**CHCHD10 S55L versus wild-type mouse heart lipids on control diet, positive mode**

CHCHD10 is a mitochondrial protein whose mutations cause inherited mitochondrial disease. Mice heterozygous for the S55L knock-in mutation, equivalent to human S59L, develop a fatal cardiomyopathy with CHCHD10 aggregation, a mitochondrial integrated stress response and a metabolic shift toward glycolysis. Hearts from 75-day-old mutant and wild-type mice fed a control diet were analysed by reversed-phase LC-MS lipidomics in positive mode.

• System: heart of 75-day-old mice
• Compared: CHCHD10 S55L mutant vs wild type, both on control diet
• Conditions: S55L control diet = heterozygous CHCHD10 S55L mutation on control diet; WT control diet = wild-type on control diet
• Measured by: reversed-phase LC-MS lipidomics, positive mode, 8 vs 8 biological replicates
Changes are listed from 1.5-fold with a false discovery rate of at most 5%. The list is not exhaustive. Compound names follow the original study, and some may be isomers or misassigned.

Of 264 compounds compared, 30 were higher and 37 lower in “S55L control diet” than in “WT control diet”.

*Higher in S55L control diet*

| compound | fold | same direction in | q |
| --- | --- | --- | --- |
| PI 36:1 | 8.4x | 8/8 | 0.0001 |
| BMP 36:3 | 7.2x | 8/8 | 0.0003 |
| BMP 36:4 | 6.8x | 8/8 | 0.001 |
| DG O-34:1 | 5.7x | 8/8 | 0.0004 |
| PE 35:2 | 5.2x | 8/8 | 0.002 |
| BMP 36:2 | 4.3x | 8/8 | 0.004 |
| PE 34:2 | 4.2x | 8/8 | 0.002 |
| PC 37:3 | 3.8x | 8/8 | 0.003 |
| PI 38:3 | 3.8x | 8/8 | 0.002 |
| PI 37:3 | 3.6x | 8/8 | 0.006 |
| PI 38:2 | 3.4x | 8/8 | 0.003 |
| PC 39:3 | 3x | 8/8 | 0.04 |
| Cer 41:4;O3 | 3x | 8/8 | 0.008 |
| PE 34:1 | 3x | 8/8 | 0.001 |
| PE 32:1 | 2.9x | 8/8 | 0.007 |
| PE 34:3 | 2.9x | 8/8 | 0.01 |
| PE O-34:1 | 2.7x | 8/8 | 0.002 |
| PI 38:1 | 2.4x | 8/8 | 0.02 |
| PS 36:2 | 2.4x | 8/8 | 0.002 |
| DG O-38:6 | 2.3x | 8/8 | 0.03 |
| HexCer 41:1;O2 | 2.3x | 8/8 | 0.002 |
| HexCer 42:2;O2 | 2.2x | 8/8 | 0.01 |
| Cer 42:3;O2 | 2.1x | 8/8 | 0.01 |
| PC 38:3 | 2x | 8/8 | 0.01 |
| PE 40:3 | 2x | 8/8 | 0.002 |
| PC 36:0 | 1.8x | 8/8 | 0.003 |
| PC 38:2 | 1.8x | 8/8 | 0.02 |
| HexCer 42:1;O2 | 1.8x | 8/8 | 0.03 |
| BMP 38:6 | 1.7x | 8/8 | 0.03 |
| PE P-34:1 | 1.7x | 8/8 | 0.02 |

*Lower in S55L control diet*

| compound | fold | same direction in | q |
| --- | --- | --- | --- |
| PC O-41:8 | 4.5x | 8/8 | 0.005 |
| PC 38:7 | 4x | 8/8 | 0.002 |
| DG 42:8 | 4x | 8/8 | 0.007 |
| PE O-41:8 | 3.8x | 8/8 | 0.002 |
| PC O-40:10 | 3.5x | 8/8 | 0.004 |
| PE 40:8 | 3.5x | 8/8 | 0.002 |
| PC O-40:8 | 3.5x | 8/8 | 0.002 |
| PC 40:9 | 3.5x | 8/8 | 0.002 |
| PE O-41:7 | 3.4x | 8/8 | 0.002 |
| PC 39:6 | 3.3x | 8/8 | 0.002 |
| DG 42:5 | 3.2x | 8/8 | 0.02 |
| DG 42:4 | 3.2x | 8/8 | 0.01 |
| PI 38:6 | 3.1x | 8/8 | 0.002 |
| PC 40:8 | 3x | 8/8 | 0.007 |
| PC O-41:7 | 2.8x | 8/8 | 0.01 |
| DG 42:9 | 2.7x | 5/5 | 0.04 |
| PC 38:6 | 2.7x | 8/8 | 0.002 |
| PC O-40:9 | 2.7x | 8/8 | 0.003 |
| PC 40:7 | 2.6x | 8/8 | 0.003 |
| PE 44:12 | 2.5x | 8/8 | 0.004 |
| PC O-40:6 | 2.3x | 8/8 | 0.01 |
| DG 42:1 | 2.2x | 8/8 | 0.008 |
| PC 40:5 | 2.2x | 8/8 | 0.003 |
| PE 40:7 | 2.1x | 8/8 | 0.002 |
| PE P-42:5 | 1.9x | 8/8 | 0.03 |
| PI 40:7 | 1.9x | 8/8 | 0.03 |
| PE 42:10 | 1.8x | 8/8 | 0.02 |
| PC 40:6 | 1.8x | 8/8 | 0.005 |
| PS 42:1 | 1.7x | 8/8 | 0.009 |
| PC O-38:6 | 1.7x | 8/8 | 0.02 |
| PC 38:5 | 1.6x | 8/8 | 0.004 |
| PE P-42:4 | 1.6x | 8/8 | 0.04 |
| PE 42:1 | 1.6x | 8/8 | 0.04 |
| PS 42:2 | 1.6x | 8/8 | 0.01 |
| PE 40:6 | 1.6x | 8/8 | 0.01 |
| SM 34:0;O3 | 1.6x | 8/8 | 0.04 |
| PE 40:5 | 1.6x | 8/8 | 0.03 |

Bis(monoacylglycero)phosphates (BMP 36:2, 36:3, 36:4), lipids of late endosomes and lysosomes, rise several-fold in mutant hearts, together with PI 36:1 and several hexosylceramides. Species with very long polyunsaturated chains, such as PC 40:9, PC O-40:10, PE 44:12 and DG 42:8, fall, as do many PC species carrying docosahexaenoic acid.